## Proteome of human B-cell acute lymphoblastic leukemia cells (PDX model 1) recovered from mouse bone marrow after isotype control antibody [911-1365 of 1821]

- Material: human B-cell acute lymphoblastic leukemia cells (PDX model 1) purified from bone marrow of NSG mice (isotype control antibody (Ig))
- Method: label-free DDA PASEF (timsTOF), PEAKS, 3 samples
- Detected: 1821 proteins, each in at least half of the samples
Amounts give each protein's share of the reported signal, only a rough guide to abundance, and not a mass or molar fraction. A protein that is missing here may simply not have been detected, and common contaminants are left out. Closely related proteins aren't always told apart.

- OAT [P04181] — 110 ppm
- GSTK1 [Q9Y2Q3] — 110 ppm
- ADRM1 [Q16186] — 110 ppm
- STRN [O43815] — 110 ppm
- RTF1 [Q92541] — 110 ppm
- CPNE2 [Q96FN4] — 110 ppm
- ANXA7 [P20073] — 110 ppm
- ARHGAP17 [Q68EM7] — 110 ppm
- RNASEH2C [Q8TDP1] — 110 ppm
- CUTA [O60888] — 110 ppm
- MAD1L1 [Q9Y6D9] — 110 ppm
- PSMD10 [O75832] — 110 ppm
- RRP1B [Q14684] — 110 ppm
- RAVER1 [Q8IY67] — 110 ppm
- HSD17B12 [Q53GQ0] — 110 ppm
- SMNDC1 [O75940] — 110 ppm
- GSPT2 [Q8IYD1] — 110 ppm
- GORASP2 [Q9H8Y8] — 110 ppm
- RAB3GAP1 [Q15042] — 110 ppm
- MYO18A [Q92614] — 110 ppm
- TMA16 [Q96EY4] — 110 ppm
- RAB1B [Q9H0U4] — 110 ppm
- HINT2 [Q9BX68] — 110 ppm
- NOP10 [Q9NPE3] — 110 ppm
- NUP214 [P35658] — 110 ppm
- SLC7A5 [Q01650] — 110 ppm
- GTPBP1 [O00178] — 100 ppm
- AARSD1 [Q9BTE6] — 100 ppm
- PLIN2 [Q99541] — 100 ppm
- GLMN [Q92990] — 100 ppm
- EMD [P50402] — 100 ppm
- TP53RK [Q96S44] — 100 ppm
- UPF2 [Q9HAU5] — 100 ppm
- PHPT1 [Q9NRX4] — 100 ppm
- NUP153 [P49790] — 100 ppm
- CPT1A [P50416] — 100 ppm
- SOD2 [P04179] — 100 ppm
- CRNKL1 [Q9BZJ0] — 100 ppm
- CUL1 [Q13616] — 100 ppm
- SMS [P52788] — 100 ppm
- HDAC2 [Q92769] — 100 ppm
- RNF114 [Q9Y508] — 100 ppm
- LSM14A [Q8ND56] — 100 ppm
- PPIE [Q9UNP9] — 100 ppm
- GABPA [Q06546] — 100 ppm
- CCDC47 [Q96A33] — 100 ppm
- PSMG2 [Q969U7] — 100 ppm
- DPM1 [O60762] — 99 ppm
- SMARCD2 [Q92925] — 99 ppm
- XPO7 [Q9UIA9] — 99 ppm
- MRPL11 [Q9Y3B7] — 99 ppm
- HIBADH [P31937] — 99 ppm
- ARPC1A [Q92747] — 99 ppm
- NCF1 [P14598] — 98 ppm
- NCKAP1L [P55160] — 98 ppm
- RTN4 [Q9NQC3] — 98 ppm
- GNA13 [Q14344] — 97 ppm
- EIF2B4 [Q9UI10] — 97 ppm
- APPL1 [Q9UKG1] — 97 ppm
- DDX47 [Q9H0S4] — 97 ppm
- UBXN7 [O94888] — 97 ppm
- DFFA [O00273] — 97 ppm
- CPNE3 [O75131] — 96 ppm
- UNC45A [Q9H3U1] — 96 ppm
- TIMM10 [P62072] — 95 ppm
- NDUFS6 [O75380] — 95 ppm
- ACAT2 [Q9BWD1] — 95 ppm
- MPI [P34949] — 95 ppm
- DR1 [Q01658] — 94 ppm
- PPIL3 [Q9H2H8] — 93 ppm
- CYB5R3 [P00387] — 93 ppm
- POLR2H [P52434] — 93 ppm
- ABHD14B [Q96IU4] — 92 ppm
- UFL1 [O94874] — 92 ppm
- FLNB [O75369] — 92 ppm
- MACROD1 [Q9BQ69] — 92 ppm
- MKI67 [P46013] — 92 ppm
- GSPT1 [P15170] — 92 ppm
- CTSC [P53634] — 91 ppm
- PTCD3 [Q96EY7] — 91 ppm
- NDUFS1 [P28331] — 91 ppm
- TUBB8B [A6NNZ2] — 91 ppm
- M6PR [P20645] — 91 ppm
- PHB1 [P35232] — 90 ppm
- IDE [P14735] — 90 ppm
- HNRNPH2 [P55795] — 90 ppm
- LGALS3 [P17931] — 89 ppm
- MRPS18A [Q9NVS2] — 89 ppm
- GAPVD1 [Q14C86] — 89 ppm
- TWF2 [Q6IBS0] — 89 ppm
- WDR4 [P57081] — 89 ppm
- NDRG3 [Q9UGV2] — 89 ppm
- SUN2 [Q9UH99] — 88 ppm
- ARF6 [P62330] — 88 ppm
- CBFB [Q13951] — 88 ppm
- GCSAM [Q8N6F7] — 88 ppm
- G6PD [P11413] — 88 ppm
- UAP1 [Q16222] — 87 ppm
- CZIB [Q9NWV4] — 87 ppm
- PAAF1 [Q9BRP4] — 87 ppm
- SEPTIN1 [Q8WYJ6] — 86 ppm
- SURF4 [O15260] — 86 ppm
- ISG20 [Q96AZ6] — 86 ppm
- DEGS1 [O15121] — 86 ppm
- NDUFS3 [O75489] — 86 ppm
- SRPRA [P08240] — 86 ppm
- CARS1 [P49589] — 85 ppm
- MRPL48 [Q96GC5] — 85 ppm
- EIF2B3 [Q9NR50] — 84 ppm
- APIP [Q96GX9] — 84 ppm
- NADK2 [Q4G0N4] — 84 ppm
- TUBB6 [Q9BUF5] — 84 ppm
- NEK9 [Q8TD19] — 82 ppm
- LRRFIP1 [Q32MZ4] — 82 ppm
- RANBP6 [O60518] — 82 ppm
- HSPA14 [Q0VDF9] — 81 ppm
- NDUFB9 [Q9Y6M9] — 81 ppm
- KGD4 [P82909] — 81 ppm
- PRCC [Q92733] — 81 ppm
- TBL1XR1 [Q9BZK7] — 81 ppm
- SRRM1 [Q8IYB3] — 80 ppm
- MGA [Q8IWI9] — 80 ppm
- SCO1 [O75880] — 80 ppm
- YWHAH [Q04917] — 80 ppm
- NIFK [Q9BYG3] — 79 ppm
- MOGS [Q13724] — 79 ppm
- MRPS17 [Q9Y2R5] — 79 ppm
- CHMP5 [Q9NZZ3] — 79 ppm
- TIMM9 [Q9Y5J7] — 79 ppm
- MTX1 [Q13505] — 79 ppm
- NCBP2 [P52298] — 79 ppm
- CNOT9 [Q92600] — 79 ppm
- TM9SF3 [Q9HD45] — 79 ppm
- USP24 [Q9UPU5] — 79 ppm
- DAD1 [P61803] — 79 ppm
- GTF3C4 [Q9UKN8] — 78 ppm
- DAP3 [P51398] — 78 ppm
- CHAMP1 [Q96JM3] — 78 ppm
- UBE2K [P61086] — 78 ppm
- NDUFA5 [Q16718] — 78 ppm
- PGP [A6NDG6] — 78 ppm
- MAPK3 [P27361] — 78 ppm
- ARMC1 [Q9NVT9] — 78 ppm
- CERS2 [Q96G23] — 78 ppm
- STAG2 [Q8N3U4] — 77 ppm
- ZNF22 [P17026] — 77 ppm
- USP5 [P45974] — 77 ppm
- NDUFA13 [Q9P0J0] — 77 ppm
- IFT25 [Q9Y547] — 77 ppm
- ABI1 [Q8IZP0] — 76 ppm
- MT-ATP6 [P00846] — 76 ppm
- C11orf54 [Q9H0W9] — 76 ppm
- RPE [Q96AT9] — 76 ppm
- TM9SF4 [Q92544] — 75 ppm
- MRPL24 [Q96A35] — 75 ppm
- PHF8 [Q9UPP1] — 75 ppm
- RABEP1 [Q15276] — 75 ppm
- MTHFD2 [P13995] — 75 ppm
- DDX39A [O00148] — 74 ppm
- CYFIP1 [Q7L576] — 74 ppm
- SH3BGRL [O75368] — 74 ppm
- CASQ1 [P31415] — 74 ppm
- GET4 [Q7L5D6] — 74 ppm
- EIF3H [O15372] — 74 ppm
- RAB2A [P61019] — 73 ppm
- SLC16A1 [P53985] — 73 ppm
- DCAF7 [P61962] — 73 ppm
- RTF2 [Q9BY42] — 73 ppm
- UGGT1 [Q9NYU2] — 73 ppm
- PITHD1 [Q9GZP4] — 72 ppm
- ATOX1 [O00244] — 72 ppm
- GOSR1 [O95249] — 72 ppm
- TAPBP [O15533] — 72 ppm
- ADPGK [Q9BRR6] — 72 ppm
- HLA-B [P01889] — 72 ppm
- PPM1B [O75688] — 72 ppm
- NELFA [Q9H3P2] — 72 ppm
- NDUFB6 [O95139] — 71 ppm
- GNPDA1 [P46926] — 71 ppm
- SUPV3L1 [Q8IYB8] — 71 ppm
- DNPEP [Q9ULA0] — 71 ppm
- MTCH2 [Q9Y6C9] — 70 ppm
- RASSF2 [P50749] — 70 ppm
- CHMP4A [Q9BY43] — 70 ppm
- ATP6V1G1 [O75348] — 70 ppm
- MRPL49 [Q13405] — 70 ppm
- SIN3A [Q96ST3] — 70 ppm
- AP1B1 [Q10567] — 70 ppm
- SRP19 [P09132] — 70 ppm
- NOL9 [Q5SY16] — 69 ppm
- NDUFA2 [O43678] — 69 ppm
- OTUD6B [Q8N6M0] — 69 ppm
- NOP16 [Q9Y3C1] — 69 ppm
- HBS1L [Q9Y450] — 68 ppm
- CORO1C [Q9ULV4] — 68 ppm
- PSMF1 [Q92530] — 68 ppm
- NUP35 [Q8NFH5] — 68 ppm
- ELMO1 [Q92556] — 68 ppm
- SF3A1 [Q15459] — 68 ppm
- VAT1 [Q99536] — 68 ppm
- DLAT [P10515] — 67 ppm
- HMGB1 [P09429] — 67 ppm
- ETFA [P13804] — 67 ppm
- EXOSC10 [Q01780] — 67 ppm
- EMG1 [Q92979] — 67 ppm
- PSMD8 [P48556] — 67 ppm
- RAD23B [P54727] — 67 ppm
- EXOSC1 [Q9Y3B2] — 67 ppm
- BACC1 [Q8IXM2] — 66 ppm
- CMPK1 [P30085] — 66 ppm
- U2AF1L4 [Q8WU68] — 66 ppm
- PPM1A [P35813] — 65 ppm
- RASAL1 [O95294] — 65 ppm
- PTPN11 [Q06124] — 65 ppm
- CGGBP1 [Q9UFW8] — 65 ppm
- IRAG2 [Q12912] — 64 ppm
- GNAI3 [P08754] — 64 ppm
- H3-7 [Q5TEC6] — 64 ppm
- SSR4 [P51571] — 64 ppm
- UROD [P06132] — 64 ppm
- SPTLC1 [O15269] — 64 ppm
- ATP5MK [Q96IX5] — 64 ppm
- UHRF2 [Q96PU4] — 64 ppm
- TPP1 [O14773] — 64 ppm
- VPS13C [Q709C8] — 64 ppm
- EEF1A2 [Q05639] — 63 ppm
- CTCF [P49711] — 63 ppm
- ZNF622 [Q969S3] — 63 ppm
- MAGT1 [Q9H0U3] — 63 ppm
- FPGS [Q05932] — 63 ppm
- SFXN2 [Q96NB2] — 63 ppm
- MRPS26 [Q9BYN8] — 62 ppm
- BCL2 [P10415] — 62 ppm
- TCF3 [P15923] — 62 ppm
- HDDC2 [Q7Z4H3] — 62 ppm
- ARL6IP1 [Q15041] — 62 ppm
- FLII [Q13045] — 62 ppm
- KIAA1143 [Q96AT1] — 61 ppm
- ZCCHC3 [Q9NUD5] — 61 ppm
- COA6 [Q5JTJ3] — 61 ppm
- BRD4 [O60885] — 61 ppm
- SORD [Q00796] — 61 ppm
- NUFIP2 [Q7Z417] — 61 ppm
- UBAP2 [Q5T6F2] — 61 ppm
- MESD [Q14696] — 61 ppm
- NUP205 [Q92621] — 60 ppm
- HYOU1 [Q9Y4L1] — 60 ppm
- SAFB2 [Q14151] — 60 ppm
- NDUFA10 [O95299] — 60 ppm
- PHYH [O14832] — 60 ppm
- RBM15 [Q96T37] — 59 ppm
- CUX2 [O14529] — 59 ppm
- LAMP1 [P11279] — 59 ppm
- PDXDC1 [Q6P996] — 59 ppm
- TMED10 [P49755] — 59 ppm
- LASP1 [Q14847] — 58 ppm
- UNC119B [A6NIH7] — 58 ppm
- VAPB [O95292] — 58 ppm
- WDR70 [Q9NW82] — 58 ppm
- GNL1 [P36915] — 58 ppm
- CKAP4 [Q07065] — 58 ppm
- ATP13A1 [Q9HD20] — 58 ppm
- AGPAT5 [Q9NUQ2] — 57 ppm
- FAHD2A [Q96GK7] — 57 ppm
- COL2A1 [P02458] — 57 ppm
- NUP54 [Q7Z3B4] — 57 ppm
- PRMT5 [O14744] — 56 ppm
- SCP2 [P22307] — 56 ppm
- MRPL50 [Q8N5N7] — 56 ppm
- NUP88 [Q99567] — 56 ppm
- DDX27 [Q96GQ7] — 56 ppm
- TMED7 [Q9Y3B3] — 56 ppm
- SF3B4 [Q15427] — 56 ppm
- CAPZA2 [P47755] — 56 ppm
- NXN [Q6DKJ4] — 56 ppm
- HDHD2 [Q9H0R4] — 56 ppm
- MEMO1 [Q9Y316] — 55 ppm
- RGS19 [P49795] — 55 ppm
- SSR1 [P43307] — 55 ppm
- IDH3A [P50213] — 55 ppm
- GIT2 [Q14161] — 55 ppm
- NTHL1 [P78549] — 55 ppm
- NAA11 [Q9BSU3] — 54 ppm
- GIT1 [Q9Y2X7] — 54 ppm
- ARIH1 [Q9Y4X5] — 53 ppm
- PRRC1 [Q96M27] — 53 ppm
- AP2A2 [O94973] — 53 ppm
- ARMC6 [Q6NXE6] — 53 ppm
- ATP5F1D [P30049] — 53 ppm
- SEC23B [Q15437] — 53 ppm
- MLEC [Q14165] — 52 ppm
- PPME1 [Q9Y570] — 52 ppm
- IMPA1 [P29218] — 52 ppm
- PITPNA [Q00169] — 52 ppm
- MT-ATP8 [P03928] — 52 ppm
- PSMD5 [Q16401] — 52 ppm
- MRPL17 [Q9NRX2] — 52 ppm
- RCOR1 [Q9UKL0] — 52 ppm
- PPP1CC [P36873] — 52 ppm
- UBL5 [Q9BZL1] — 52 ppm
- MTA1 [Q13330] — 52 ppm
- ARHGAP1 [Q07960] — 51 ppm
- CNBP [P62633] — 51 ppm
- ARHGAP45 [Q92619] — 51 ppm
- CCNB1 [P14635] — 51 ppm
- FMNL1 [O95466] — 51 ppm
- AAGAB [Q6PD74] — 50 ppm
- ALKBH5 [Q6P6C2] — 50 ppm
- PLAA [Q9Y263] — 50 ppm
- TDP1 [Q9NUW8] — 50 ppm
- EXOSC8 [Q96B26] — 50 ppm
- OAS2 [P29728] — 50 ppm
- TAP1 [Q03518] — 50 ppm
- MAN2B1 [O00754] — 50 ppm
- TTC4 [O95801] — 50 ppm
- HPDL [Q96IR7] — 50 ppm
- ARFGAP1 [Q8N6T3] — 50 ppm
- PPHLN1 [Q8NEY8] — 50 ppm
- MBD2 [Q9UBB5] — 50 ppm
- GMPPB [Q9Y5P6] — 49 ppm
- MRPL15 [Q9P015] — 49 ppm
- VCL [P18206] — 49 ppm
- SEL1L [Q9UBV2] — 49 ppm
- CFAP20 [Q9Y6A4] — 49 ppm
- ASH2L [Q9UBL3] — 49 ppm
- SUCLG1 [P53597] — 49 ppm
- SARS2 [Q9NP81] — 49 ppm
- IMPDH1 [P20839] — 48 ppm
- GNAI2 [P04899] — 48 ppm
- BCAP31 [P51572] — 48 ppm
- NDUFB4 [O95168] — 48 ppm
- SAMM50 [Q9Y512] — 48 ppm
- FAM162A [Q96A26] — 48 ppm
- SEC23A [Q15436] — 48 ppm
- PPA2 [Q9H2U2] — 48 ppm
- RB1 [P06400] — 47 ppm
- SYPL1 [Q16563] — 47 ppm
- POLD3 [Q15054] — 47 ppm
- MRPS18B [Q9Y676] — 47 ppm
- MRPL40 [Q9NQ50] — 47 ppm
- ALOX5AP [P20292] — 47 ppm
- LSM6 [P62312] — 47 ppm
- LARP7 [Q4G0J3] — 47 ppm
- ACTR3 [P61158] — 46 ppm
- SLC25A5 [P05141] — 46 ppm
- SACM1L [Q9NTJ5] — 46 ppm
- TTC9C [Q8N5M4] — 46 ppm
- BET1 [O15155] — 46 ppm
- RPL37 [P61927] — 46 ppm
- CYCS [P99999] — 46 ppm
- TOP2A [P11388] — 46 ppm
- NDUFS7 [O75251] — 46 ppm
- CASP2 [P42575] — 46 ppm
- IGBP1 [P78318] — 46 ppm
- NDUFV2 [P19404] — 46 ppm
- PUS1 [Q9Y606] — 46 ppm
- EEA1 [Q15075] — 46 ppm
- NUP62 [P37198] — 46 ppm
- ZNF428 [Q96B54] — 45 ppm
- TIA1 [P31483] — 45 ppm
- SCAF11 [Q99590] — 45 ppm
- TFAP4 [Q01664] — 44 ppm
- APOBEC3C [Q9NRW3] — 44 ppm
- OGA [O60502] — 44 ppm
- MEPCE [Q7L2J0] — 44 ppm
- SLC7A1 [P30825] — 44 ppm
- TMX4 [Q9H1E5] — 44 ppm
- STAT5B [P51692] — 43 ppm
- MMUT [P22033] — 43 ppm
- XRCC4 [Q13426] — 43 ppm
- MRPS35 [P82673] — 43 ppm
- RIC8A [Q9NPQ8] — 43 ppm
- STT3A [P46977] — 43 ppm
- RIOK2 [Q9BVS4] — 43 ppm
- ATP2A2 [P16615] — 43 ppm
- SSR3 [Q9UNL2] — 43 ppm
- BAZ1A [Q9NRL2] — 43 ppm
- TARS3 [A2RTX5] — 43 ppm
- NDUFS8 [O00217] — 42 ppm
- CD47 [Q08722] — 42 ppm
- NUP37 [Q8NFH4] — 42 ppm
- ACADSB [P45954] — 42 ppm
- MRPL13 [Q9BYD1] — 42 ppm
- GFUS [Q13630] — 42 ppm
- HNRNPCL2 [B2RXH8] — 42 ppm
- MRPL27 [Q9P0M9] — 41 ppm
- MRPL21 [Q7Z2W9] — 41 ppm
- STK38 [Q15208] — 41 ppm
- GRN [P28799] — 41 ppm
- MRPL19 [P49406] — 41 ppm
- CORO1B [Q9BR76] — 41 ppm
- MRPL58 [Q14197] — 41 ppm
- SEPTIN11 [Q9NVA2] — 41 ppm
- MRPL23 [Q16540] — 41 ppm
- TBC1D10C [Q8IV04] — 41 ppm
- AAMP [Q13685] — 41 ppm
- RNF2 [Q99496] — 41 ppm
- SKIC3 [Q6PGP7] — 41 ppm
- ATP6V1B2 [P21281] — 41 ppm
- FOXRED1 [Q96CU9] — 41 ppm
- PRKCA [P17252] — 41 ppm
- FAF1 [Q9UNN5] — 40 ppm
- AGK [Q53H12] — 40 ppm
- NDUFA4 [O00483] — 40 ppm
- NIT1 [Q86X76] — 40 ppm
- CLTA [P09496] — 40 ppm
- BUD23 [O43709] — 40 ppm
- CPTP [Q5TA50] — 40 ppm
- WIPI2 [Q9Y4P8] — 40 ppm
- FASTKD2 [Q9NYY8] — 39 ppm
- KIFC1 [Q9BW19] — 39 ppm
- CCS [O14618] — 39 ppm
- VAV1 [P15498] — 39 ppm
- DHFR2 [Q86XF0] — 39 ppm
- ZMPSTE24 [O75844] — 39 ppm
- RPIA [P49247] — 39 ppm
- NUP85 [Q9BW27] — 39 ppm
- TXNRD2 [Q9NNW7] — 39 ppm
- TPT1L [Q56UQ5] — 39 ppm
- SLC25A12 [O75746] — 39 ppm
- TRIP13 [Q15645] — 39 ppm
- ASF1A [Q9Y294] — 38 ppm
- RPS4Y1 [P22090] — 38 ppm
- NT5DC1 [Q5TFE4] — 38 ppm
- TACC3 [Q9Y6A5] — 38 ppm
- GLA [P06280] — 38 ppm
- CHURC1 [Q8WUH1] — 38 ppm
- LYAR [Q9NX58] — 38 ppm
- MRPL9 [Q9BYD2] — 38 ppm
- TMED8 [Q6PL24] — 38 ppm
- SNRPB2 [P08579] — 38 ppm
- PEX11B [O96011] — 38 ppm
- UFD1 [Q92890] — 38 ppm
- DIABLO [Q9NR28] — 38 ppm
- INTS3 [Q68E01] — 38 ppm
- AP2S1 [P53680] — 37 ppm
- GTF2E2 [P29084] — 37 ppm
- GCLM [P48507] — 37 ppm
- EIF2B2 [P49770] — 37 ppm
- EIF2AK2 [P19525] — 37 ppm
- BABAM2 [Q9NXR7] — 37 ppm
- TOR1AIP1 [Q5JTV8] — 37 ppm
- DBI [P07108] — 37 ppm
- LPXN [O60711] — 37 ppm
- WDR36 [Q8NI36] — 37 ppm
- ACBD7 [Q8N6N7] — 37 ppm
- DHX36 [Q9H2U1] — 37 ppm
- RNF113A [O15541] — 36 ppm
- GFM1 [Q96RP9] — 36 ppm
- DDX20 [Q9UHI6] — 36 ppm
- LYPLA2 [O95372] — 36 ppm
- TCOF1 [Q13428] — 36 ppm
- AURKB [Q96GD4] — 36 ppm
- RNASEH2B [Q5TBB1] — 36 ppm
- AP2A1 [O95782] — 36 ppm